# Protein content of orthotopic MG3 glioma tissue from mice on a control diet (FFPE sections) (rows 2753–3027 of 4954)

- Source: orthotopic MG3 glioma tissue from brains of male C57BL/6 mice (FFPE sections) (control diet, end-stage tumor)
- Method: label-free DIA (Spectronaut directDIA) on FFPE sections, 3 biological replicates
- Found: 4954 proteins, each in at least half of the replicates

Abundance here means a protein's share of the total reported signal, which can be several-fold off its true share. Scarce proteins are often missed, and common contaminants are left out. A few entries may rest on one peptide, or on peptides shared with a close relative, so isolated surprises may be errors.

Rank	Symbol	Accession	Protein	Amount (ppm)	Seen in
2753	Nudcd1	Q6PIP5	NudC domain-containing protein 1	42	3/3
2754	Sec23b	Q9D662	Protein transport protein Sec23B	42	3/3
2755	Atp5mk	Q78IK2	ATP synthase F(0) complex subunit k, mitochondrial	42	3/3
2756	Gtf3c4	Q8BMQ2	General transcription factor 3C polypeptide 4	42	3/3
2757	Mrps7	Q80X85	Small ribosomal subunit protein uS7m	42	3/3
2758	Bcl2	P10417	Apoptosis regulator Bcl-2	42	3/3
2759	Gja1	P23242	Gap junction alpha-1 protein	42	3/3
2760	Ubxn4	Q8VCH8	UBX domain-containing protein 4	42	3/3
2761	Ghitm	Q91VC9	Growth hormone-inducible transmembrane protein	42	3/3
2762	Hmgn1	P18608	Non-histone chromosomal protein HMG-14	42	3/3
2763	F3	P20352	Tissue factor	42	3/3
2764	Nt5c3b	Q3UFY7	7-methylguanosine phosphate-specific 5'-nucleotidase	42	3/3
2765	Fech	P22315	Ferrochelatase, mitochondrial	42	3/3
2766	Lum	P51885	Lumican	42	2/3
2767	Gripap1	Q8VD04	GRIP1-associated protein 1	42	3/3
2768	Fam241b	Q9D882	Protein FAM241B	42	3/3
2769	Dcaf7	P61963	DDB1- and CUL4-associated factor 7	42	3/3
2770	Tom1	O88746	Target of Myb1 membrane trafficking protein	42	3/3
2771	Xylb	Q3TNA1	Xylulose kinase	42	2/3
2772	Mrpl45	Q9D0Q7	Large ribosomal subunit protein mL45	42	3/3
2773	Cdip1	Q9DB75	Cell death-inducing p53-target protein 1	42	3/3
2774	Dclk2	Q6PGN3	Serine/threonine-protein kinase DCLK2	42	3/3
2775	Anks1a	P59672	Ankyrin repeat and SAM domain-containing protein 1A	42	3/3
2776	Ppm1f	Q8CGA0	Protein phosphatase 1F	42	3/3
2777	Bcap31	Q61335	B-cell receptor-associated protein 31	42	3/3
2778	Mlkl	Q9D2Y4	Mixed lineage kinase domain-like protein	42	3/3
2779	Tbc1d10b	Q8BHL3	TBC1 domain family member 10B	42	3/3
2780	Gsk3a	Q2NL51	Glycogen synthase kinase-3 alpha	42	3/3
2781	Rbm28	Q8CGC6	RNA-binding protein 28	42	3/3
2782	Akap7	O55074	A-kinase anchor protein 7 isoform alpha	42	3/3
2783	Nbea	Q9EPN1	Neurobeachin	42	3/3
2784	Pacc1	Q9D771	Proton-activated chloride channel	42	3/3
2785	Abcb7	Q61102	Iron-sulfur clusters transporter ABCB7, mitochondrial	42	3/3
2786	Ndufs6	P52503	NADH dehydrogenase [ubiquinone] iron-sulfur protein 6, mitochondrial	42	3/3
2787	Rnf2	Q9CQJ4	E3 ubiquitin-protein ligase RING2	42	3/3
2788	Dnajc11	Q5U458	DnaJ homolog subfamily C member 11	42	3/3
2789	Msh2	P43247	DNA mismatch repair protein Msh2	42	3/3
2790	Gss	P51855	Glutathione synthetase	41	3/3
2791	Gucy1b1	O54865	Guanylate cyclase soluble subunit beta-1	41	3/3
2792	Urah	Q9CRB3	5-hydroxyisourate hydrolase	41	2/3
2793	Cntfr	O88507	Ciliary neurotrophic factor receptor subunit alpha	41	3/3
2794	Rprd1b	Q9CSU0	Regulation of nuclear pre-mRNA domain-containing protein 1B	41	3/3
2795	Nt5dc3	Q3UHB1	5'-nucleotidase domain-containing protein 3	41	3/3
2796	Pmm1	O35621	Phosphomannomutase 1	41	3/3
2797	Bles03	Q8VD62	UPF0696 protein C11orf68 homolog	41	3/3
2798	Ptprc	P06800	Receptor-type tyrosine-protein phosphatase C	41	3/3
2799	Taf9b/Taf9	Q6NZA9	Transcription initiation factor TFIID subunit 9B	41	3/3
2800	Dhcr7	O88455	7-dehydrocholesterol reductase	41	3/3
2801	Elfn2	Q68FM6	Protein phosphatase 1 regulatory subunit 29	41	3/3
2802	Cluh	Q5SW19	Clustered mitochondria protein homolog	41	3/3
2803	Cnot9	Q9JKY0	CCR4-NOT transcription complex subunit 9	41	3/3
2804	Urad	Q283N4	2-oxo-4-hydroxy-4-carboxy-5-ureidoimidazoline decarboxylase	41	3/3
2805	Spn	P15702	Leukosialin	41	3/3
2806	Scn2a	B1AWN6	Sodium channel protein type 2 subunit alpha	41	3/3
2807	Ahsg	P29699	Alpha-2-HS-glycoprotein	41	3/3
2808	Tmem205	Q91XE8	Transmembrane protein 205	41	3/3
2809	Ppm1h	Q3UYC0	Protein phosphatase 1H	41	3/3
2810	Phf6	Q9D4J7	PHD finger protein 6	41	3/3
2811	Atl2	Q6PA06	Atlastin-2	41	3/3
2812	Mapk8	Q91Y86	Mitogen-activated protein kinase 8	41	3/3
2813	Clptm1	Q8VBZ3	Putative lipid scramblase CLPTM1	41	3/3
2814	Washc5	Q8C2E7	WASH complex subunit 5	41	3/3
2815	Mrpl17	Q9D8P4	Large ribosomal subunit protein bL17m	41	3/3
2816	Itih1	Q61702	Inter-alpha-trypsin inhibitor heavy chain H1	41	3/3
2817	Dmxl2	Q8BPN8	DmX-like protein 2	41	3/3
2818	Ptcd3	Q14C51	Small ribosomal subunit protein mS39	41	3/3
2819	Srr	Q9QZX7	Serine racemase	41	3/3
2820	Septin10	Q8C650	Septin-10	41	3/3
2821	Atcay	Q8BHE3	Caytaxin	41	3/3
2822	Nab2	Q61127	NGFI-A-binding protein 2	41	3/3
2823	Spta1	P08032	Spectrin alpha chain, erythrocytic 1	41	3/3
2824	Kpna6	O35345	Importin subunit alpha-7	41	3/3
2825	Nectin1	Q9JKF6	Nectin-1	41	2/3
2826	Pde6d	O55057	Retinal rod rhodopsin-sensitive cGMP 3',5'-cyclic phosphodiesterase subunit delta	40	3/3
2827	Mff	Q6PCP5	Mitochondrial fission factor	40	3/3
2828	Ttyh1	Q9D3A9	Protein tweety homolog 1	40	3/3
2829	Ighm	P01872	Immunoglobulin heavy constant mu	40	3/3
2830	Scn2b	Q56A07	Sodium channel regulatory subunit beta-2	40	3/3
2831	Ints6l	Q8BND4	Integrator complex subunit 6-like	40	3/3
2832	Cyria	Q8BHZ0	CYFIP-related Rac1 interactor A	40	3/3
2833	Erc2	Q6PH08	ERC protein 2	40	3/3
2834	Kpna2	P52293	Importin subunit alpha-1	40	3/3
2835	Tomm22	Q9CPQ3	Mitochondrial import receptor subunit TOM22 homolog	40	3/3
2836	Hmox1	P14901	Heme oxygenase 1	40	3/3
2837	Snrpc	Q62241	U1 small nuclear ribonucleoprotein C	40	3/3
2838	Ugt1a1	Q63886	UDP-glucuronosyltransferase 1A1	40	2/3
2839	Rab8b	P61028	Ras-related protein Rab-8B	40	3/3
2840	Pml	Q60953	Protein PML	40	3/3
2841	Uck1	P52623	Uridine-cytidine kinase 1	40	3/3
2842	Stk39	Q9Z1W9	STE20/SPS1-related proline-alanine-rich protein kinase	40	3/3
2843	Ufsp2	Q99K23	Ufm1-specific protease 2	40	3/3
2844	Lactb	Q9EP89	Serine beta-lactamase-like protein LACTB, mitochondrial	40	3/3
2845	Hgs	Q99LI8	Hepatocyte growth factor-regulated tyrosine kinase substrate	40	3/3
2846	Ntmt1	Q8R2U4	N-terminal Xaa-Pro-Lys N-methyltransferase 1	40	3/3
2847	Osbpl8	B9EJ86	Oxysterol-binding protein-related protein 8	40	3/3
2848	Hmga2	P52927	High mobility group protein HMGI-C	40	3/3
2849	Strip1	Q8C079	Striatin-interacting protein 1	40	3/3
2850	Kifap3	P70188	Kinesin-associated protein 3	40	3/3
2851	mt-Nd3	P03899	NADH-ubiquinone oxidoreductase chain 3	40	3/3
2852	Pum3	Q8BKS9	Pumilio homolog 3	40	3/3
2853	Aacs	Q9D2R0	Acetoacetyl-CoA synthetase	40	3/3
2854	Sparcl1	P70663	SPARC-like protein 1	40	3/3
2855	Sntb2	Q61235	Beta-2-syntrophin	40	3/3
2856	Ndufa5	Q9CPP6	NADH dehydrogenase [ubiquinone] 1 alpha subcomplex subunit 5	40	3/3
2857	Dhodh	O35435	Dihydroorotate dehydrogenase (quinone), mitochondrial	40	3/3
2858	Actr10	Q9QZB7	Actin-related protein 10	40	3/3
2859	Numbl	O08919	Numb-like protein	40	3/3
2860	Smyd5	Q3TYX3	Protein-lysine N-trimethyltransferase SMYD5	40	3/3
2861	Prpf31	Q8CCF0	U4/U6 small nuclear ribonucleoprotein Prp31	40	3/3
2862	Sapcd2	Q9D818	Suppressor APC domain-containing protein 2	40	3/3
2863	Was	P70315	Actin nucleation-promoting factor WAS	40	3/3
2864	Sfr1	Q8BP27	Swi5-dependent recombination DNA repair protein 1 homolog	40	3/3
2865	Gpm6b	P35803	Neuronal membrane glycoprotein M6-b	40	3/3
2866	Ube2o	Q6ZPJ3	(E3-independent) E2 ubiquitin-conjugating enzyme UBE2O	40	3/3
2867	Tmbim6	Q9D2C7	Bax inhibitor 1	40	3/3
2868	Cmtm5	Q9D6G9	CKLF-like MARVEL transmembrane domain-containing protein 5	40	3/3
2869	Mrps30	Q9D0G0	Large ribosomal subunit protein mL65	39	3/3
2870	Iqgap2	Q3UQ44	Ras GTPase-activating-like protein IQGAP2	39	3/3
2871	Snx4	Q91YJ2	Sorting nexin-4	39	3/3
2872	Slc8a1	P70414	Sodium/calcium exchanger 1	39	3/3
2873	Flii	Q9JJ28	Protein flightless-1 homolog	39	3/3
2874	Hspbp1	Q99P31	Hsp70-binding protein 1	39	3/3
2875	Ndufa12	Q7TMF3	NADH dehydrogenase [ubiquinone] 1 alpha subcomplex subunit 12	39	3/3
2876	Ppp2r5b	Q6PD28	Serine/threonine-protein phosphatase 2A 56 kDa regulatory subunit beta isoform	39	3/3
2877	Tpbg	Q9Z0L0	Trophoblast glycoprotein	39	3/3
2878	Dock7	Q8R1A4	Dedicator of cytokinesis protein 7	39	3/3
2879	Igfbp2	P47877	Insulin-like growth factor-binding protein 2	39	3/3
2880	Creg1	O88668	Protein CREG1	39	3/3
2881	Slc29a1	Q9JIM1	Equilibrative nucleoside transporter 1	39	3/3
2882	Elac2	Q80Y81	Zinc phosphodiesterase ELAC protein 2	39	3/3
2883	Fam98a	Q3TJZ6	Protein FAM98A	39	3/3
2884	Tbc1d24	Q3UUG6	TBC1 domain family member 24	39	3/3
2885	Hmbs	P22907	Porphobilinogen deaminase	39	3/3
2886	Etv6	P97360	Transcription factor ETV6	39	3/3
2887	Tmsb10	Q6ZWY8	Thymosin beta-10	39	3/3
2888	Nipsnap3b	Q9CQE1	Protein NipSnap homolog 3B	39	3/3
2889	Hsdl2	Q2TPA8	Hydroxysteroid dehydrogenase-like protein 2	39	3/3
2890	Igkv6-17	P01633	Immunoglobulin kappa chain variable 6-17	39	2/3
2891	Eloc	P83940	Elongin-C	39	3/3
2892	Agpat3	Q9D517	1-acyl-sn-glycerol-3-phosphate acyltransferase gamma	39	3/3
2893	Pik3ca	P42337	Phosphatidylinositol 4,5-bisphosphate 3-kinase catalytic subunit alpha isoform	39	3/3
2894	Cyp2f2	P33267	Cytochrome P450 2F2	39	3/3
2895	Ccdc22	Q9JIG7	Coiled-coil domain-containing protein 22	39	3/3
2896	Mbd3	Q9Z2D8	Methyl-CpG-binding domain protein 3	39	3/3
2897	Dhdh	Q9DBB8	Trans-1,2-dihydrobenzene-1,2-diol dehydrogenase	39	3/3
2898	Chmp5	Q9D7S9	Charged multivesicular body protein 5	39	3/3
2899	Cybb	Q61093	NADPH oxidase 2	39	3/3
2900	Rp2	Q9EPK2	Protein XRP2	39	3/3
2901	Mrpl43	Q99N89	Large ribosomal subunit protein mL43	39	3/3
2902	Snap29	Q9ERB0	Synaptosomal-associated protein 29	39	3/3
2903	Plcxd3	Q8BLJ3	PI-PLC X domain-containing protein 3	39	3/3
2904	Otud6b	Q8K2H2	Deubiquitinase OTUD6B	39	3/3
2905	Mettl26	Q9DCS2	Methyltransferase-like 26	39	3/3
2906	Vav3	Q9R0C8	Guanine nucleotide exchange factor VAV3	39	3/3
2907	Tbl2	Q9R099	Transducin beta-like protein 2	39	3/3
2908	Impact	O55091	Protein IMPACT	39	3/3
2909	Cdk7	Q03147	Cyclin-dependent kinase 7	39	3/3
2910	Ptprs	B0V2N1	Receptor-type tyrosine-protein phosphatase S	39	3/3
2911	Csnk2a2	O54833	Casein kinase II subunit alpha'	38	3/3
2912	Rgs7	O54829	Regulator of G-protein signaling 7	38	3/3
2913	Rcc1	Q8VE37	Regulator of chromosome condensation	38	3/3
2914	Faim	Q9WUD8	Fas apoptotic inhibitory molecule 1	38	3/3
2915	Edc4	Q3UJB9	Enhancer of mRNA-decapping protein 4	38	3/3
2916	Dpp7	Q9ET22	Dipeptidyl peptidase 2	38	3/3
2917	Itih2	Q61703	Inter-alpha-trypsin inhibitor heavy chain H2	38	3/3
2918	Ap3m2	Q8R2R9	AP-3 complex subunit mu-2	38	3/3
2919	Cdkn1b	P46414	Cyclin-dependent kinase inhibitor 1B	38	3/3
2920	Pus7	Q91VU7	Pseudouridylate synthase 7 homolog	38	3/3
2921	Ces1	Q8VCC2	Liver carboxylesterase 1	38	3/3
2922	Dap3	Q9ER88	Small ribosomal subunit protein mS29	38	3/3
2923	Tbcc	Q8VCN9	Tubulin-specific chaperone C	38	3/3
2924	Arfgap3	Q9D8S3	ADP-ribosylation factor GTPase-activating protein 3	38	3/3
2925	Aaas	P58742	Aladin	38	3/3
2926	Wasf3	Q8VHI6	Actin-binding protein WASF3	38	3/3
2927	Slc35b2	Q91ZN5	Adenosine 3'-phospho 5'-phosphosulfate transporter 1	38	3/3
2928	Rab39b	Q8BHC1	Ras-related protein Rab-39B	38	3/3
2929	Ciao2a	Q9DCL2	Cytosolic iron-sulfur assembly component 2A	38	3/3
2930	Bcas2	Q9D287	Pre-mRNA-splicing factor SPF27	38	3/3
2931	Clcn6	O35454	H(+)/Cl(-) exchange transporter 6	38	3/3
2932	Nup54	Q8BTS4	Nuclear pore complex protein Nup54	38	3/3
2933	Kdm1a	Q6ZQ88	Lysine-specific histone demethylase 1A	38	3/3
2934	Stx5	Q8K1E0	Syntaxin-5	38	3/3
2935	Tmed3	Q78IS1	Transmembrane emp24 domain-containing protein 3	38	3/3
2936	Ncf2	O70145	Neutrophil cytosol factor 2	38	3/3
2937	Ptgds	O09114	Prostaglandin-H2 D-isomerase	38	3/3
2938	Clcn3	P51791	H(+)/Cl(-) exchange transporter 3	38	3/3
2939	Mecr	Q9DCS3	Enoyl-[acyl-carrier-protein] reductase, mitochondrial	38	3/3
2940	Morf4l2	Q9R0Q4	Mortality factor 4-like protein 2	38	3/3
2941	Gga1	Q8R0H9	ADP-ribosylation factor-binding protein GGA1	38	3/3
2942	Mrps17	Q9CQE3	Small ribosomal subunit protein uS17m	38	3/3
2943	Mtmr2	Q9Z2D1	Phosphatidylinositol-3,5-bisphosphate 3-phosphatase MTMR2	38	3/3
2944	Cant1	Q8VCF1	Soluble calcium-activated nucleotidase 1	38	3/3
2945	Smc2	Q8CG48	Structural maintenance of chromosomes protein 2	37	3/3
2946	Smarca2	Q6DIC0	SWI/SNF-related matrix-associated actin-dependent regulator of chromatin subfamily A member 2	37	3/3
2947	Pdia5	Q921X9	Protein disulfide-isomerase A5	37	3/3
2948	Map4k4	P97820	Mitogen-activated protein kinase kinase kinase kinase 4	37	3/3
2949	Srpk2	O54781	SRSF protein kinase 2	37	3/3
2950	Cep170	Q6A065	Centrosomal protein of 170 kDa	37	3/3
2951	Fhl3	Q9R059	Four and a half LIM domains protein 3	37	3/3
2952	Synpr	Q8BGN8	Synaptoporin	37	3/3
2953	Fcer1g	P20491	High affinity immunoglobulin epsilon receptor subunit gamma	37	3/3
2954	Rfc4	Q99J62	Replication factor C subunit 4	37	3/3
2955	Mbd2	Q9Z2E1	Methyl-CpG-binding domain protein 2	37	3/3
2956	Emc8	O70378	ER membrane protein complex subunit 8	37	3/3
2957	Washc2	Q6PGL7	WASH complex subunit 2	37	3/3
2958	Lsm14a	Q8K2F8	Protein LSM14 homolog A	37	3/3
2959	Msh6	P54276	DNA mismatch repair protein Msh6	37	3/3
2960	Mrps15	Q9DC71	Small ribosomal subunit protein uS15m	37	3/3
2961	Lamb2	Q61292	Laminin subunit beta-2	37	3/3
2962	Msra	Q9D6Y7	Mitochondrial peptide methionine sulfoxide reductase	37	3/3
2963	Mvd	Q99JF5	Diphosphomevalonate decarboxylase	37	3/3
2964	Ndufaf4	Q9D1H6	NADH dehydrogenase [ubiquinone] 1 alpha subcomplex assembly factor 4	37	3/3
2965	Camk4	P08414	Calcium/calmodulin-dependent protein kinase type IV	37	3/3
2966	Epb41	P48193	Protein 4.1	37	3/3
2967	Nip7	Q9CXK8	60S ribosome subunit biogenesis protein NIP7 homolog	37	3/3
2968	Eef1e1	Q9D1M4	Eukaryotic translation elongation factor 1 epsilon-1	37	3/3
2969	Ctsf	Q9R013	Cathepsin F	37	3/3
2970	Nid2	O88322	Nidogen-2	37	3/3
2971	Gak	Q99KY4	Cyclin-G-associated kinase	37	3/3
2972	Slc25a13	Q9QXX4	Electrogenic aspartate/glutamate antiporter SLC25A13, mitochondrial	37	3/3
2973	Hk3	Q3TRM8	Hexokinase-3	37	3/3
2974	Denr	Q9CQJ6	Density-regulated protein	37	3/3
2975	Vtn	P29788	Vitronectin	37	3/3
2976	Gyg1	Q9R062	Glycogenin-1	37	3/3
2977	Cdk2	P97377	Cyclin-dependent kinase 2	37	3/3
2978	Reps1	O54916	RalBP1-associated Eps domain-containing protein 1	37	3/3
2979	Akr1b7	P21300	Aldo-keto reductase family 1 member B7	37	3/3
2980	Suox	Q8R086	Sulfite oxidase, mitochondrial	37	3/3
2981	Csnk1e	Q9JMK2	Casein kinase I isoform epsilon	37	3/3
2982	Gbe1	Q9D6Y9	1,4-alpha-glucan-branching enzyme	37	3/3
2983	Cyp2a5	P20852	Cytochrome P450 2A5	37	3/3
2984	Lysmd2	Q9D7V2	LysM and putative peptidoglycan-binding domain-containing protein 2	37	3/3
2985	Armc8	Q9DBR3	Armadillo repeat-containing protein 8	37	3/3
2986	Vcam1	P29533	Vascular cell adhesion protein 1	37	3/3
2987	Cryab	P23927	Alpha-crystallin B chain	37	3/3
2988	Mtnd1	P03888	NADH-ubiquinone oxidoreductase chain 1	37	3/3
2989	Pnkp	Q9JLV6	Bifunctional polynucleotide phosphatase/kinase	37	3/3
2990	Cmtr1	Q9DBC3	Cap-specific mRNA (nucleoside-2'-O-)-methyltransferase 1	36	3/3
2991	Plxna4	Q80UG2	Plexin-A4	36	3/3
2992	Mrpl22	Q8BU88	Large ribosomal subunit protein uL22m	36	3/3
2993	Zc2hc1a	Q8BJH1	Zinc finger C2HC domain-containing protein 1A	36	3/3
2994	Mrpl44	Q9CY73	Large ribosomal subunit protein mL44	36	3/3
2995	Astn1	Q61137	Astrotactin-1	36	3/3
2996	Khk	P97328	Ketohexokinase	36	2/3
2997	Gca	Q8VC88	Grancalcin	36	3/3
2998	Tax1bp3	Q9DBG9	Tax1-binding protein 3	36	3/3
2999	Ndrg4	Q8BTG7	Protein NDRG4	36	3/3
3000	Gadd45gip1	Q9CR59	Large ribosomal subunit protein mL64	36	3/3
3001	Cnot3	Q8K0V4	CCR4-NOT transcription complex subunit 3	36	3/3
3002	Mrpl15	Q9CPR5	Large ribosomal subunit protein uL15m	36	3/3
3003	Appl2	Q8K3G9	DCC-interacting protein 13-beta	36	3/3
3004	Rabl6	Q5U3K5	Rab-like protein 6	36	3/3
3005	Syt12	Q920N7	Synaptotagmin-12	36	3/3
3006	Sorbs1	Q62417	Sorbin and SH3 domain-containing protein 1	36	3/3
3007	Cyth2	P63034	Cytohesin-2	36	3/3
3008	Slc25a23	Q6GQS1	Mitochondrial adenyl nucleotide antiporter SLC25A23	36	3/3
3009	Ptk2b	Q9QVP9	Protein-tyrosine kinase 2-beta	36	3/3
3010	Stau1	Q9Z108	Double-stranded RNA-binding protein Staufen homolog 1	36	3/3
3011	Mfn2	Q80U63	Mitofusin-2	36	3/3
3012	Slc44a2	Q8BY89	Choline transporter-like protein 2	36	3/3
3013	Smchd1	Q6P5D8	Structural maintenance of chromosomes flexible hinge domain-containing protein 1	36	3/3
3014	Btbd17	Q9DB72	BTB/POZ domain-containing protein 17	36	3/3
3015	Arhgef1	Q61210	Rho guanine nucleotide exchange factor 1	36	3/3
3016	RO60	O08848	RNA-binding protein Ro60	36	3/3
3017	Mrpl27	Q99N92	Large ribosomal subunit protein bL27m	36	3/3
3018	Scfd2	Q8BTY8	Sec1 family domain-containing protein 2	36	3/3
3019	Ddx27	Q921N6	Probable ATP-dependent RNA helicase DDX27	36	3/3
3020	Cast	P51125	Calpastatin	36	3/3
3021	Sh3bgrl2	Q8BG73	SH3 domain-binding glutamic acid-rich-like protein 2	36	3/3
3022	Ubtf	P25976	Nucleolar transcription factor 1	36	3/3
3023	Kat14	Q8CID0	Cysteine-rich protein 2-binding protein	36	3/3
3024	Cdc42ep1	Q91W92	Cdc42 effector protein 1	36	3/3
3025	Aass	Q99K67	Alpha-aminoadipic semialdehyde synthase, mitochondrial	36	3/3
3026	Ecm1	Q61508	Extracellular matrix protein 1	36	3/3
3027	Lyrm4	Q8K215	LYR motif-containing protein 4	36	3/3